Title: LPC P-18:0

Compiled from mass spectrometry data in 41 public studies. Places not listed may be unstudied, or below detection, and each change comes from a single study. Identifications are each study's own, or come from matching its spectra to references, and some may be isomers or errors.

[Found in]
- blood plasma (Homo sapiens); 8 studies
- blood serum (Homo sapiens); 5 studies
- blood plasma (Mus musculus); 5 studies
- retina (Mus musculus); 3 studies
- sciatic nerve (Mus musculus); 3 studies
- Huh-7 Lok cells (Homo sapiens); 2 studies
- liver (Mus musculus); 2 studies
- eggs (Aedes albopictus); 1 study
- Huh7 cells (Homo sapiens); 1 study
- pancreatic cyst fluid (Homo sapiens); 1 study
- subcutaneous adipose tissue (Homo sapiens); 1 study
- visceral adipose tissue (Homo sapiens); 1 study
- prostate (Homo sapiens); 1 study
- aortic valve (Homo sapiens); 1 study
- blood (Homo sapiens); 1 study
- HT-1080 cells (Homo sapiens); 1 study
- kidney (Mus musculus); 1 study
- dorsal root ganglion (Mus musculus); 1 study
- macrophages (Mus musculus); 1 study
- skeletal muscle (Mus musculus); 1 study
- heart (Mus musculus); 1 study
- heart ventricle (Mus musculus); 1 study
- feces (Mus musculus); 1 study
- blood plasma (Rattus norvegicus); 1 study
- supraspinatus muscle (Rattus norvegicus); 1 study
- distal colon (Rattus norvegicus); 1 study

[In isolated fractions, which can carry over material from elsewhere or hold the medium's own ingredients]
- skeletal muscle, mitochondria (Homo sapiens); 1 study
- kidney cortex, mitochondria (Rattus norvegicus); 1 study

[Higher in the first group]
- fibrotic vs mildly diseased section [tricuspid aortic valve tissue from female patients with fibro-calcific aortic valve disease]: 5.6-fold (n=6)
- calcific vs mildly diseased section [tricuspid aortic valve tissue from female patients with fibro-calcific aortic valve disease]: 9.8-fold (n=6)
- calcific vs mildly diseased section [tricuspid aortic valve tissue from male patients with fibro-calcific aortic valve disease]: 5.7-fold (n=8)
- calcific vs mildly diseased section [bicuspid aortic valve tissue from female patients with fibro-calcific aortic valve disease]: 6.5-fold (n=4)
- calcific vs mildly diseased section [bicuspid aortic valve tissue from male patients with fibro-calcific aortic valve disease]: 6.4-fold (n=4)
- alkylglycerol diet vs standard chow, in dilated cardiomyopathy [blood plasma of 26-week-old female mice]: 1.7-fold (n=7)
- alkylglycerol diet vs standard chow, in dilated cardiomyopathy [blood plasma of 26-week-old male mice]: 2.6-fold (n=8)
- tumor vs no tumor, without fish oil [distal colon of rats]: 13-fold (n=3)
- alkylglycerol diet vs standard chow, in dilated cardiomyopathy [ventricles of 26-week-old female mice]: 1.7-fold (n=7)
- alkylglycerol diet vs standard chow, in non-transgenic mice [ventricles of 26-week-old female mice]: 1.7-fold (n=11)
- alkylglycerol diet vs standard chow, in dilated cardiomyopathy [ventricles of 26-week-old male mice]: 2.2-fold (n=8)
- alkylglycerol diet vs standard chow, in non-transgenic mice [ventricles of 26-week-old male mice]: 1.9-fold (n=7)

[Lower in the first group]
- SCD inhibitor CAY10566 vs vehicle, both on low oleic acid diet [blood plasma of B16F10 melanoma-bearing C57BL/6 mice]: 1.9-fold (n=6)
- sepsis-induced indirect (extrapulmonary) ARDS vs healthy controls [serum of adult people]: 5.3-fold (n=30)
- sepsis-induced direct (pulmonary) ARDS vs healthy controls [serum of adult people]: 3.2-fold (n=30)
- high-fat diet vs control diet, at 16 weeks [dorsal root ganglia of male C57BL/6 mice]: 1.8-fold (n=10)
- diapause-inducing short-day vs diapause-averting long-day photoperiod [11-day-old eggs of Aedes albopictus]: 1.7-fold (n=4)
- db/db diabetic vs db/m control [retina of mice]: 1.6-fold (n=10)
- caPI3K transgene (homozygous) vs non-transgenic, females [ventricles of approximately 20-week-old female FVB/N mice]: 1.7-fold (n=12)